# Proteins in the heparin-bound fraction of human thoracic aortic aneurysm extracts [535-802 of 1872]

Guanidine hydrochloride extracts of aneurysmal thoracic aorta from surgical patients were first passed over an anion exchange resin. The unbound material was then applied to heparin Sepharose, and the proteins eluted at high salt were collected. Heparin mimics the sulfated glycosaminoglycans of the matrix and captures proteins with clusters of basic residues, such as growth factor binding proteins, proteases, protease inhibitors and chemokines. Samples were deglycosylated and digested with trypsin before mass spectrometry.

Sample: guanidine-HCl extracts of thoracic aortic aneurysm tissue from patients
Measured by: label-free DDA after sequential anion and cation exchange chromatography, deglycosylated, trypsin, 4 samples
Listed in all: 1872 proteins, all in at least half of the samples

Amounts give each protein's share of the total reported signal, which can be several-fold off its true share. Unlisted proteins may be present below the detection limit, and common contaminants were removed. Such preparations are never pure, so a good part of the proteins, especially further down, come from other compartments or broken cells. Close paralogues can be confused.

GPX3 – Glutathione peroxidase 3 | 64 ppm
RAB21 – Ras-related protein Rab-21 | 63 ppm
HK1 – Hexokinase-1 | 63 ppm
ITIH5 – Inter-alpha-trypsin inhibitor heavy chain H5 | 63 ppm
APOA1 – Apolipoprotein A-I | 63 ppm
COL4A1 – Collagen alpha-1(IV) chain | 63 ppm
PA2G4 – Proliferation-associated protein 2G4 | 62 ppm
DAB2 – Disabled homolog 2 | 62 ppm
KANK2 – KN motif and ankyrin repeat domain-containing protein 2 | 62 ppm
ALDH1B1 – Aldehyde dehydrogenase X, mitochondrial | 62 ppm
TCEA1 – Transcription elongation factor A protein 1 | 62 ppm
RSU1 – Ras suppressor protein 1 | 62 ppm
PSMD11 – 26S proteasome non-ATPase regulatory subunit 11 | 61 ppm
CCT3 – T-complex protein 1 subunit gamma | 61 ppm
CNP – 2',3'-cyclic-nucleotide 3'-phosphodiesterase | 61 ppm
PROS1 – Vitamin K-dependent protein S | 61 ppm
RBMX – RNA-binding motif protein, X chromosome | 61 ppm
XRCC6 – X-ray repair cross-complementing protein 6 | 61 ppm
IGHV3-72 – Immunoglobulin heavy variable 3-72 | 61 ppm
PRKRA – Interferon-inducible double-stranded RNA-dependent protein kinase activator A | 60 ppm
H1-3 – Histone H1.3 | 60 ppm
DCN – Decorin | 60 ppm
AP2B1 – AP-2 complex subunit beta | 60 ppm
PRPS1/PRPS2/PRPS1L1 – Ribose-phosphate pyrophosphokinase 1 | 59 ppm
LAMB2 – Laminin subunit beta-2 | 59 ppm
GFUS – GDP-L-fucose synthase | 59 ppm
IDH1 – Isocitrate dehydrogenase [NADP] cytoplasmic | 59 ppm
ATL3 – Atlastin-3 | 59 ppm
PFKL – ATP-dependent 6-phosphofructokinase, liver type | 59 ppm
PLA2G2A – Phospholipase A2, membrane associated | 58 ppm
CD9 – CD9 antigen | 58 ppm
ACO2 – Aconitate hydratase, mitochondrial | 58 ppm
EIF4A1 – Eukaryotic initiation factor 4A-I | 58 ppm
AKR1A1 – Aldo-keto reductase family 1 member A1 | 58 ppm
RAB1B/RAB1C – Ras-related protein Rab-1B | 58 ppm
ARF3/ARF1 – ADP-ribosylation factor 3 | 58 ppm
ARPC3 – Actin-related protein 2/3 complex subunit 3 | 58 ppm
TWF2 – Twinfilin-2 | 58 ppm
EDIL3 – EGF-like repeat and discoidin I-like domain-containing protein 3 | 58 ppm
EPB42 – Protein 4.2 | 58 ppm
ADA2 – Adenosine deaminase 2 | 57 ppm
LBP – Lipopolysaccharide-binding protein | 57 ppm
UTRN – Utrophin | 57 ppm
AKR1C1 – Aldo-keto reductase family 1 member C1 | 57 ppm
EIF2AK2 – Interferon-induced, double-stranded RNA-activated protein kinase | 57 ppm
SND1 – Staphylococcal nuclease domain-containing protein 1 | 57 ppm
KNG1 – Kininogen-1 | 57 ppm
TUBB2A/TUBB2B – Tubulin beta-2A chain | 57 ppm
PPP1R21 – Protein phosphatase 1 regulatory subunit 21 | 56 ppm
PIN4 – Peptidyl-prolyl cis-trans isomerase NIMA-interacting 4 | 56 ppm
GNB2 – Guanine nucleotide-binding protein G(I)/G(S)/G(T) subunit beta-2 | 56 ppm
SERPINB6 – Serpin B6 | 56 ppm
SRPX – Sushi repeat-containing protein SRPX | 56 ppm
SORBS3 – Vinexin | 56 ppm
PCOLCE2 – Procollagen C-endopeptidase enhancer 2 | 56 ppm
ALDH2 – Aldehyde dehydrogenase, mitochondrial | 56 ppm
YWHAB – 14-3-3 protein beta/alpha | 56 ppm
COPB1 – Coatomer subunit beta | 56 ppm
AGT – Angiotensinogen | 55 ppm
EMILIN1 – EMILIN-1 | 55 ppm
HYOU1 – Hypoxia up-regulated protein 1 | 55 ppm
RPS16 – Small ribosomal subunit protein uS9 | 55 ppm
NIBAN1 – Protein Niban 1 | 55 ppm
LAMC1 – Laminin subunit gamma-1 | 55 ppm
HNRNPK – Heterogeneous nuclear ribonucleoprotein K | 55 ppm
ACTR2 – Actin-related protein 2 | 55 ppm
HADHA – Trifunctional enzyme subunit alpha, mitochondrial | 54 ppm
IGKV3-15/IGKV3D-15 – Immunoglobulin kappa variable 3-15 | 54 ppm
GSTM3 – Glutathione S-transferase Mu 3 | 54 ppm
MVP – Major vault protein | 53 ppm
CPNE3 – Copine-3 | 53 ppm
MMP2 – 72 kDa type IV collagenase | 53 ppm
SERPINA10 – Protein Z-dependent protease inhibitor | 53 ppm
PSMA4 – Proteasome subunit alpha type-4 | 53 ppm
NARS1 – Asparagine--tRNA ligase, cytoplasmic | 53 ppm
F2 – Prothrombin | 53 ppm
PREP – Prolyl endopeptidase | 52 ppm
HNRNPDL – Heterogeneous nuclear ribonucleoprotein D-like | 52 ppm
LAMP1 – Lysosome-associated membrane glycoprotein 1 | 52 ppm
C1S – Complement C1s subcomponent | 52 ppm
C7 – Complement component C7 | 52 ppm
CNBP – CCHC-type zinc finger nucleic acid binding protein | 52 ppm
C11orf68 – UPF0696 protein C11orf68 | 51 ppm
SERPINE1 – Plasminogen activator inhibitor 1 | 51 ppm
UBA1 – Ubiquitin-like modifier-activating enzyme 1 | 51 ppm
CCT2 – T-complex protein 1 subunit beta | 51 ppm
YTHDF3 – YTH domain-containing family protein 3 | 51 ppm
GNAI2 – Guanine nucleotide-binding protein G(i) subunit alpha-2 | 51 ppm
C4BPB – C4b-binding protein beta chain | 51 ppm
ELAVL1 – ELAV-like protein 1 | 50 ppm
COL15A1 – Collagen alpha-1(XV) chain | 50 ppm
ESYT1 – Extended synaptotagmin-1 | 50 ppm
YWHAE – 14-3-3 protein epsilon | 50 ppm
LTA4H – Leukotriene A-4 hydrolase | 50 ppm
PCBP2 – Poly(rC)-binding protein 2 | 50 ppm
DLGAP4 – Disks large-associated protein 4 | 50 ppm
YWHAQ – 14-3-3 protein theta | 50 ppm
XRCC5 – X-ray repair cross-complementing protein 5 | 50 ppm
DLG3 – Disks large homolog 3 | 49 ppm
ENAH – Protein enabled homolog | 49 ppm
SUCLG1 – Succinate--CoA ligase [ADP/GDP-forming] subunit alpha, mitochondrial | 49 ppm
SEPTIN8 – Septin-8 | 49 ppm
AP2A1 – AP-2 complex subunit alpha-1 | 49 ppm
IGKV3-11/IGKV3D-11 – Immunoglobulin kappa variable 3-11 | 48 ppm
IGLL5/IGLC1 – Immunoglobulin lambda-like polypeptide 5 | 48 ppm
SRP14 – Signal recognition particle 14 kDa protein | 48 ppm
KIAA1671 – Uncharacterized protein KIAA1671 | 48 ppm
TCERG1 – Transcription elongation regulator 1 | 48 ppm
HAGH – Hydroxyacylglutathione hydrolase, mitochondrial | 48 ppm
GRHPR – Glyoxylate reductase/hydroxypyruvate reductase | 48 ppm
TKFC – Triokinase/FMN cyclase | 47 ppm
PSMA6 – Proteasome subunit alpha type-6 | 47 ppm
LOXL1 – Lysyl oxidase homolog 1 | 47 ppm
CAND1 – Cullin-associated NEDD8-dissociated protein 1 | 47 ppm
ARL3 – ADP-ribosylation factor-like protein 3 | 47 ppm
ARHGEF7 – Rho guanine nucleotide exchange factor 7 | 47 ppm
MAOB – Amine oxidase [flavin-containing] B | 47 ppm
THYN1 – Thymocyte nuclear protein 1 | 47 ppm
SOD2 – Superoxide dismutase [Mn], mitochondrial | 47 ppm
PFN2 – Profilin-2 | 46 ppm
VDAC1 – Non-selective voltage-gated ion channel VDAC1 | 46 ppm
GJA1 – Gap junction alpha-1 protein | 46 ppm
RAB5A – Ras-related protein Rab-5A | 46 ppm
C6 – Complement component C6 | 46 ppm
MYL12B/MYL12A – Myosin regulatory light chain 12B | 46 ppm
SOD1 – Superoxide dismutase [Cu-Zn] | 45 ppm
SGCD – Delta-sarcoglycan | 45 ppm
AFDN – Afadin | 45 ppm
ANOS1 – Anosmin-1 | 45 ppm
RPLP0/RPLP0P6 – Large ribosomal subunit protein uL10 | 45 ppm
RPL23 – Large ribosomal subunit protein uL14 | 45 ppm
CCT7 – T-complex protein 1 subunit eta | 45 ppm
GABARAPL2 – Gamma-aminobutyric acid receptor-associated protein-like 2 | 45 ppm
PLEK – Pleckstrin | 45 ppm
GPC4 – Glypican-4 | 45 ppm
COL4A2 – Collagen alpha-2(IV) chain | 45 ppm
FLII – Protein flightless-1 homolog | 45 ppm
HMGB1/HMGB1P1 – High mobility group protein B1 | 45 ppm
ASPH – Aspartyl/asparaginyl beta-hydroxylase | 44 ppm
HNRNPU – Heterogeneous nuclear ribonucleoprotein U | 44 ppm
EIF5A/EIF5A2/EIF5AL1 – Eukaryotic translation initiation factor 5A-1 | 44 ppm
RALY – RNA-binding protein Raly | 44 ppm
PSMD7 – 26S proteasome non-ATPase regulatory subunit 7 | 44 ppm
HSPA4 – Heat shock 70 kDa protein 4 | 43 ppm
ARHGDIB – Rho GDP-dissociation inhibitor 2 | 43 ppm
MAPK1 – Mitogen-activated protein kinase 1 | 43 ppm
DDX17 – Probable ATP-dependent RNA helicase DDX17 | 43 ppm
TRIM28 – Transcription intermediary factor 1-beta | 42 ppm
COL21A1 – Collagen alpha-1(XXI) chain | 42 ppm
FHL3 – Four and a half LIM domains protein 3 | 42 ppm
NR3C2 – Mineralocorticoid receptor | 41 ppm
OXSR1 – Serine/threonine-protein kinase OSR1 | 41 ppm
PACSIN2 – Protein kinase C and casein kinase substrate in neurons protein 2 | 41 ppm
RAB14 – Ras-related protein Rab-14 | 41 ppm
RPS15A – Small ribosomal subunit protein uS8 | 41 ppm
HSPA9 – Stress-70 protein, mitochondrial | 41 ppm
SEPTIN10 – Septin-10 | 41 ppm
ENO2 – Gamma-enolase | 41 ppm
PSMA2 – Proteasome subunit alpha type-2 | 40 ppm
PDLIM4 – PDZ and LIM domain protein 4 | 40 ppm
SF3A1 – Splicing factor 3A subunit 1 | 40 ppm
MYH14 – Myosin-14 | 40 ppm
BLVRA – Biliverdin reductase A | 39 ppm
CAV1 – Caveolin-1 | 39 ppm
CPB2 – Carboxypeptidase B2 | 39 ppm
MVB12A – Multivesicular body subunit 12A | 39 ppm
HSD17B10 – 3-hydroxyacyl-CoA dehydrogenase type-2 | 38 ppm
YWHAG – 14-3-3 protein gamma | 38 ppm
RAB2A/RAB2B – Ras-related protein Rab-2A | 38 ppm
TOMM70 – Mitochondrial import receptor subunit TOM70 | 38 ppm
PITPNB – Phosphatidylinositol transfer protein beta isoform | 38 ppm
PDAP1 – 28 kDa heat- and acid-stable phosphoprotein | 38 ppm
CAMK2D – Calcium/calmodulin-dependent protein kinase type II subunit delta | 37 ppm
CORO1B – Coronin-1B | 37 ppm
HADHB – Trifunctional enzyme subunit beta, mitochondrial | 37 ppm
RPL9 – Large ribosomal subunit protein uL6 | 37 ppm
RTN3 – Reticulon-3 | 37 ppm
CBR3 – Carbonyl reductase [NADPH] 3 | 37 ppm
CCL16 – C-C motif chemokine 16 | 37 ppm
DDX39B/DDX39A – Spliceosome RNA helicase DDX39B | 37 ppm
CFL2 – Cofilin-2 | 37 ppm
MTAP – S-methyl-5'-thioadenosine phosphorylase | 37 ppm
H1-0 – Histone H1.0 | 36 ppm
STAT3 – Signal transducer and activator of transcription 3 | 36 ppm
RPL11 – Large ribosomal subunit protein uL5 | 35 ppm
GPR4 – G-prodeshotein coupled receptor 4 | 35 ppm
ANXA7 – Annexin A7 | 35 ppm
TXLNA – Alpha-taxilin | 35 ppm
PEBP4 – Phosphatidylethanolamine-binding protein 4 | 35 ppm
CPA3 – Mast cell carboxypeptidase A | 35 ppm
JCHAIN – Immunoglobulin J chain | 35 ppm
CTSZ – Cathepsin Z | 35 ppm
PRDX4 – Peroxiredoxin-4 | 35 ppm
SCUBE1 – Signal peptide, CUB and EGF-like domain-containing protein 1 | 35 ppm
EIF4A2 – Eukaryotic initiation factor 4A-II | 35 ppm
SNTB2 – Beta-2-syntrophin | 34 ppm
MTHFD1 – C-1-tetrahydrofolate synthase, cytoplasmic | 34 ppm
PLXDC2 – Plexin domain-containing protein 2 | 34 ppm
KARS1 – Lysine--tRNA ligase | 34 ppm
PHGDH – D-3-phosphoglycerate dehydrogenase | 34 ppm
HNRNPH1 – Heterogeneous nuclear ribonucleoprotein H | 34 ppm
SUMF2 – Inactive C-alpha-formylglycine-generating enzyme 2 | 34 ppm
AKR1B1 – Aldo-keto reductase family 1 member B1 | 34 ppm
COPG1 – Coatomer subunit gamma-1 | 34 ppm
PTPN11 – Tyrosine-protein phosphatase non-receptor type 11 | 33 ppm
YWHAH – 14-3-3 protein eta | 33 ppm
NPTN – Neuroplastin | 33 ppm
PHB2 – Prohibitin-2 | 33 ppm
IGHV3-30-5/IGHV3-30/IGHV3-23 – Immunoglobulin heavy variable 3-30-5 | 33 ppm
GLIPR2 – Golgi-associated plant pathogenesis-related protein 1 | 33 ppm
MTDH – Protein LYRIC | 33 ppm
CANX – Calnexin | 33 ppm
MAPRE1 – Microtubule-associated protein RP/EB family member 1 | 33 ppm
ALAD – Delta-aminolevulinic acid dehydratase | 32 ppm
ROCK2 – Rho-associated protein kinase 2 | 32 ppm
UGDH – UDP-glucose 6-dehydrogenase | 32 ppm
DYNLL1 – Dynein light chain 1, cytoplasmic | 32 ppm
IGHV5-51 – Immunoglobulin heavy variable 5-51 | 32 ppm
IMMT – MICOS complex subunit MIC60 | 32 ppm
HLA-A – HLA class I histocompatibility antigen, A alpha chain | 32 ppm
APOA4 – Apolipoprotein A-IV | 32 ppm
RPS9 – Small ribosomal subunit protein uS4 | 32 ppm
EIF4G1 – Eukaryotic translation initiation factor 4 gamma 1 | 32 ppm
LANCL1 – Glutathione S-transferase LANCL1 | 32 ppm
RNF40 – E3 ubiquitin-protein ligase BRE1B | 32 ppm
C4B – Complement C4-B | 32 ppm
PTBP2 – Polypyrimidine tract-binding protein 2 | 31 ppm
SLIT2 – Slit homolog 2 protein | 31 ppm
EIF2S3/EIF2S3B – Eukaryotic translation initiation factor 2 subunit 3 | 31 ppm
SYNPO – Synaptopodin | 31 ppm
SH3PXD2B – SH3 and PX domain-containing protein 2B | 31 ppm
NID2 – Nidogen-2 | 31 ppm
ATP5PO – ATP synthase peripheral stalk subunit OSCP, mitochondrial | 31 ppm
TP53I3 – Quinone oxidoreductase PIG3 | 31 ppm
FKBP4 – Peptidyl-prolyl cis-trans isomerase FKBP4 | 31 ppm
TRIOBP – TRIO and F-actin-binding protein | 31 ppm
GOLGA3 – Golgin subfamily A member 3 | 30 ppm
LAMA2 – Laminin subunit alpha-2 | 30 ppm
PLCB3 – 1-phosphatidylinositol 4,5-bisphosphate phosphodiesterase beta-3 | 30 ppm
TANC2 – Protein TANC2 | 30 ppm
APLP2 – Amyloid beta precursor like protein 2 | 30 ppm
GPX4 – Phospholipid hydroperoxide glutathione peroxidase GPX4 | 30 ppm
PTGES3 – Prostaglandin E synthase 3 | 30 ppm
CCT6A – T-complex protein 1 subunit zeta | 30 ppm
CAP2 – Adenylyl cyclase-associated protein 2 | 30 ppm
RPS7 – Small ribosomal subunit protein eS7 | 30 ppm
CTSB – Cathepsin B | 30 ppm
GANAB – Neutral alpha-glucosidase AB | 30 ppm
RPL12 – Large ribosomal subunit protein uL11 | 30 ppm
TUBB8 – Tubulin beta-8 chain | 30 ppm
IGHV1-3/IGHV1-46/IGHV1-8/… – Immunoglobulin heavy variable 1-3 | 30 ppm
SARS1 – Serine--tRNA ligase, cytoplasmic | 29 ppm
NEXN – Nexilin | 29 ppm
MAP2 – Microtubule-associated protein 2 | 29 ppm
HSD17B12 – Very-long-chain 3-oxoacyl-CoA reductase | 29 ppm
KLKB1 – Plasma kallikrein | 29 ppm
MAMDC2 – MAM domain-containing protein 2 | 29 ppm
APP – Amyloid-beta precursor protein | 29 ppm
CSPG4 – Chondroitin sulfate proteoglycan 4 | 28 ppm
LAP3 – Cytosol aminopeptidase | 28 ppm
APMAP – Adipocyte plasma membrane-associated protein | 28 ppm
NDRG1 – Protein NDRG1 | 28 ppm
CD151 – CD151 antigen | 28 ppm
TNS3 – Tensin-3 | 28 ppm
ARL6IP5 – PRA1 family protein 3 | 28 ppm
IGKV1D-39/IGKV1-39 – Immunoglobulin kappa variable 1D-39 | 28 ppm
ACLY – ATP-citrate synthase | 28 ppm
PPID – Peptidyl-prolyl cis-trans isomerase D | 28 ppm